# Small ribosomal subunit protein mS34 (MRPS34), Bos taurus

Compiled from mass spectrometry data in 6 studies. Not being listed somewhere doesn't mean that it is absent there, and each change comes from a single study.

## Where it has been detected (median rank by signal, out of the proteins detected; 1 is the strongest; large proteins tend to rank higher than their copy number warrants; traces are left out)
* anterior pituitary  rank 420 of 3800 (1 study)
* granulosa cells  rank 1500 of 4100 (1 study)
* rumen epithelium  rank 1700 of 3000 (1 study)
* kidney  rank 2400 of 5200 (1 study)
* myoblasts  rank 2500 of 4800 (1 study)
* MDBK cells (Bos taurus with Caprine alphaherpesvirus 1)  rank 2200 of 3100 (1 study)